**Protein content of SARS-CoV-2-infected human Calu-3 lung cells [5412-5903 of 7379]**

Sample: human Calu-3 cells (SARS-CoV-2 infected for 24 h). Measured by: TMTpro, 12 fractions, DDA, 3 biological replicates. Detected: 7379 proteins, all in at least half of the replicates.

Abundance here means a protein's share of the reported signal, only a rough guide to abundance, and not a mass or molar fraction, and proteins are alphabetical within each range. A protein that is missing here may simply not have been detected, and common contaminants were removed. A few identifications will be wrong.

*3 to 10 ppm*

• ABHD4
• ABRAXAS1
• ADCK5
• ADGRF1
• ADIPOR1
• AGPAT4
• ALG12
• ALOX5
• ALPG
• AMOTL2
• ANAPC4
• ANK2
• ANKRD50
• AP4E1
• AP5Z1
• APTX
• ARFGEF3
• ARFRP1
• ARG2
• ARHGAP28
• ARHGEF10
• ARHGEF11
• ARMC1
• ARMC9
• ARPIN
• ARPP19
• ARVCF
• ASB9
• ASGR1
• ASMTL
• ASXL2
• ATAD5
• ATF2
• ATP11C
• ATP2B2
• ATXN7L3B
• BAG1
• BAK1
• BARD1
• BCL7C
• BLM
• BLOC1S3
• BLTP2
• BRD3
• BRD9
• BRMS1
• BRPF1
• BTN3A3
• BUB1B
• C11orf54
• C1orf159
• C3
• CA8
• CACTIN
• CAPN7
• CASKIN2
• CASP9
• CASTOR2
• CCDC59
• CCNC
• CCNDBP1
• CCNL2
• CDC42BPG
• CDC42EP1
• CDCA2
• CDK13
• CDK2AP1
• CDR2L
• CELSR1
• CENPC
• CENPI
• CENPU
• CEP170B
• CEP250
• CEP350
• CEP85
• CFAP298
• CHD9
• CHM
• CIAO2B
• CKAP2L
• CLCN5
• CMTR2
• COCH
• COMMD5
• COMMD7
• COMTD1
• COX16
• CPNE2
• CPNE8
• CRELD1
• CST3
• CTDSP1
• CTTNBP2NL
• CUTA
• CYB5R4
• CYP27A1
• DCAF16
• DCP1B
• DCP2
• DCTN5
• DDC
• DENND11
• DHRS3
• DHX32
• DMAC2
• DNAJB4
• DNM3
• DNMBP
• DOCK8
• DOHH
• DOP1B
• DPH6
• DSCC1
• DUS3L
• DUSP23
• EDEM2
• EDRF1
• ELL
• EML3
• ENGASE
• ENO3
• ENPP1
• EPC1
• EPHA1
• EPHB2
• EPSTI1
• EXOG
• FADD
• FAM118A
• FAM135A
• FAM8A1
• FAR2
• FBP1
• FBXO11
• FBXO28
• FBXO3
• FCSK
• FGD6
• FGF2
• FGFR2
• FKBPL
• FLCN
• FMNL2
• FOXA1
• FOXP1
• FOXP4
• FRK
• GABARAPL1
• GALT
• GEMIN8
• GGA2
• GGA3
• GGT7
• GIPC2
• GLT8D1
• GMNN
• GORASP1
• GPAM
• GPN1
• GPS2
• GPX7
• GREB1L
• GRPEL2
• GSDME
• GSTA4
• GSTM4
• GSTZ1
• GTSE1
• GTSF1
• H2BC12
• HAUS6
• HDHD2
• HINT3
• HJURP
• HMGCS2
• HOMER3
• HPS3
• HSPA12A
• IBTK
• IDS
• INA
• ING2
• INO80
• INPP1
• INTS6
• IRS4
• ISCA1
• ISG20
• ITPKC
• JUND
• KANSL2
• KANSL3
• KAT2A
• KCT2
• KCTD14
• KDM1B
• KDM6A
• KIAA1143
• KIF1B
• KIFAP3
• KMT2B
• LAMA4
• LCMT1
• LCOR
• LETMD1
• LIMCH1
• LIN28B
• LMBRD2
• LMTK2
• LPIN1
• LPIN2
• LRP10
• LRP6
• LRRN4
• LTBR
• LZTS2
• MAD2L1BP
• MAGI3
• MAP1B
• MAP2K6
• MAP3K1
• MAP3K2
• MAPK8
• MARK3
• MARVELD2
• MBOAT2
• MBTPS1
• MED13
• MELTF
• METTL26
• METTL2B
• MFSD3
• MFSD4B
• MGAT3
• MIB1
• MIGA1
• MLLT10
• MMS22L
• MOCS1
• MPZL1
• MRGBP
• MT-CO1
• MTERF3
• MTFR1
• MTM1
• MTMR2
• MTMR6
• MTO1
• MUL1
• MYCBP2
• MYO10
• MZT2B
• NAF1
• NBEAL1
• NCCRP1
• NDST1
• NDUFB8
• NFIC
• NGRN
• NHLRC2
• NISCH
• NKAPD1
• NLRP7
• NOTCH2
• NPNT
• NR2F6
• NSMAF
• NUDT4
• NUDT8
• OASL
• ORAI1
• ORC6
• OSBPL10
• PAK6
• PALLD
• PARVB
• PAXIP1
• PBLD
• PCDH7
• PCNT
• PCSK9
• PDCL
• PDE6D
• PDE8A
• PDK1
• PEDS1
• PHC3
• PI4KB
• PIAS1
• PIGN
• PIGR
• PIK3CB
• PIP4K2A
• PISD
• PKD2
• PLA2G15
• PLAUR
• PLCB1
• PLCH1
• PLEKHA2
• PLLP
• PLXNA3
• PMEPA1
• PMS1
• PNPLA2
• POGLUT1
• POLR1D
• POLR2F
• POLR2I
• POLR2J
• POLR3C
• POM121C
• POMGNT2
• PON3
• PPCDC
• PPP1R16A
• PPP2CB
• PRKACA
• PRKACB
• PRKAR1B
• PRKCG
• PRKRIP1
• PRPF38A
• PRR15
• PRR36
• PTP4A2
• PTPN13
• PTPRM
• PTRH1
• PUS3
• PWWP2A
• PYGO2
• QSER1
• RAB17
• RABEP1
• RABEPK
• RABGAP1L
• RAD17
• RAD51AP1
• RAD54L2
• RAD9A
• RBSN
• RC3H1
• RECQL4
• RECQL5
• RGL2
• RGN
• RHBDF2
• RIOK1
• RIOK2
• RIPK2
• RNF113A
• RNF14
• RNF170
• RNF31
• RPTOR
• RPUSD2
• RRN3
• RRP36
• RUSC1
• RWDD4
• SCAP
• SCD5
• SDC1
• SEC61A2
• SELENOI
• SELENOK
• SEMA4C
• SENP1
• SENP2
• SENP6
• SERINC1
• SETDB1
• SEZ6L2
• SGF29
• SH3YL1
• SIAE
• SIK3
• SLC18B1
• SLC1A4
• SLC20A1
• SLC25A40
• SLC35E1
• SLC35F2
• SLC38A4
• SLC44A1
• SLC5A6
• SLCO3A1
• SMAD5
• SMAP2
• SMG6
• SMG7
• SMPD1
• SNCG
• SNUPN
• SNX13
• SNX15
• SNX33
• SOD3
• SP140L
• SP6
• SPAG5
• SPDL1
• SPG11
• SRR
• SRXN1
• STK3
• SULT1A4
• SYF2
• SYNE3
• SYNJ1
• SYNPO
• SYTL2
• TADA2B
• TAF5
• TAF5L
• TAOK2
• TBC1D20
• TBC1D24
• TBC1D2B
• TBC1D7
• TBC1D8B
• TBCK
• TBPL1
• TCEA3
• TENM3
• TEX30
• TFAP2C
• TIMM17A
• TIMMDC1
• TLCD1
• TM7SF3
• TMEM126B
• TMEM131
• TMEM160
• TMEM161B
• TMEM179B
• TMEM45B
• TPRKB
• TRAF4
• TRAFD1
• TRAPPC10
• TRIM2
• TRIM3
• TRIM47
• TRIM71
• TSEN54
• TTC4
• TTC5
• TTF2
• TTPAL
• TUBB4A
• TXNDC15
• UBAP1
• UBE2J2
• UBP1
• UBR1
• UGCG
• UGGT2
• UNC119
• UNG
• UPRT
• USP25
• USP33
• UVRAG
• VLDLR
• VPS37A
• VPS41
• VPS8
• VSIG10
• WASHC2A
• WASHC2C
• WASHC3
• WDR24
• WDR45
• WDR62
• WDR81
• WDR89
• WRAP53
• XYLT2
• YJU2
• ZC3H3
• ZCCHC7
• ZFP91
• ZNF280C
• ZNF281
• ZNF318
• ZNF444
• ZNF532
• ZNF629
• ZWINT